Glycine max LOC100806432, DFDF domain-containing protein

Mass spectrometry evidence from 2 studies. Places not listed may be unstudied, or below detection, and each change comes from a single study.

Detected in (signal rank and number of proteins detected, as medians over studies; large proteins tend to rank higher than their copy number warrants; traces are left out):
alternative protein food [#1600 of 4300 (1 study)]
radicle [#1400 of 3100 (1 study)]

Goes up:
radicles of germinating soybean seeds | 50 mM CaCl2 vs water | 1.9× (n=3)